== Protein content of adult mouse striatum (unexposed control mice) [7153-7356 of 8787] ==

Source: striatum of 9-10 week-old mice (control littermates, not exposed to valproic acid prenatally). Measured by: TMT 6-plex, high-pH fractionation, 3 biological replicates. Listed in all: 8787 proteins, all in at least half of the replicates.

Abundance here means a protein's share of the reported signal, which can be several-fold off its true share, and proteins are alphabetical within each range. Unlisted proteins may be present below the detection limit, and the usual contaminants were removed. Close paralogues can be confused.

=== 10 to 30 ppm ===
• Abhd13
• Adcyap1
• Afap1l2
• Alk
• Ambra1
• Ankrd49
• Anks3
• Ankzf1
• Aptx
• Arg2
• Arhgap15
• Arl13b
• Arsk
• Asb6
• Asic2
• Auts2
• B9d1
• Bet1l
• Calcrl
• Caly
• Capn10
• Cbfb
• Ccdc97
• Cd2bp2
• Cda
• Cdk2ap2
• Cdk5rap1
• Chac2
• Chadl
• Chchd1
• Chchd2
• Chd6
• Chka
• Chrnb2
• Cir1
• Cldn10
• Clec12a
• Clock
• Cnot6l
• Coa6
• Cox20
• Cpsf4
• Crlf3
• Ctu1
• Cxcl14
• Cyp2j6
• Dhtkd1
• Dlk1
• Dnajc25
• Dock8
• Dpp4
• Dtnbp1
• Eef2k
• Efna5
• Emg1
• Eng
• Entpd4
• Epb41l4b
• Exosc4
• Fbln5
• Fbxo25
• Fbxo30
• Fbxo44
• Flt1
• Fmo2
• Fmo5
• Foxred2
• Frmd3
• Gabra5
• Gbp2
• Gcfc2
• Gfod2
• Gkap1
• Gpr101
• Gramd2b
• Gulp1
• Heatr5a
• Hgh1
• Hoga1
• Hs6st1
• Htr1b
• Il34
• Ino80
• Isg20l2
• Itprid2
• Kcnab3
• Klhl13
• Limd1
• Lmbr1l
• Man1a2
• Maz
• Med13l
• Med26
• Med29
• Med30
• Mgst1
• Mier2
• Mllt11
• Mrpl23
• Msi1
• Mzt1
• Naa38
• Ndfip2
• Ngrn
• Nipa1
• Nlk
• Nol11
• Npy1r
• Ntn1
• Nudt7
• Nudt8
• Nxn
• Ogfod2
• Orc4
• P4htm
• Pan3
• Patz1
• Pcbd1
• Pde11a
• Pde7a
• Peg10
• Pex16
• Phf21a
• Pigb
• Pigo
• Plcd3
• Plscr1
• Pm20d1
• Pnpla7
• Pold2
• Polr2l
• Polr3d
• Ppp1r13l
• Prr3
• Pstk
• Ptgr1
• Ptrh1
• Pxmp4
• Q91WD4 UPF0415 protein C7orf25 homolog
• Rab37
• Rcan2
• Rcbtb2
• Rcl1
• Rnaseh2b
• Rnf216
• Ror1
• Rraga
• Rwdd2a
• Samd12
• Sdf2
• Sema4g
• Sergef
• Slc25a36
• Slc30a7
• Slc6a8
• Slc7a1
• Slc7a10
• Slc9a5
• Snrnp27
• Sp2
• Srrm3
• Ssh1
• Stxbp4
• Tdp1
• Tle5
• Tmco6
• Tmem131
• Tmem165
• Tor3a
• Tpm2
• Trps1
• Tstd3
• Tuba3a
• Ube2a
• Ube2g1
• Ubl7
• Vamp3
• Vav2
• Vip
• Vkorc1
• Vtn
• Wiz
• Wnt7b
• Zdhhc13
• Zeb1
• Zfp292
• Zfp62
• Znf462
• Znf574

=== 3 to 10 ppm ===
• Chst15
• Cryzl2
• Dab2
• Hbb-y
• Mamld1
• Polr3c
• Rfxap
• Rtn2
• Slc1a1
• Slc39a3
• St6galnac5
• Tmem266
• Tmod3
• Utp20
• Znrf2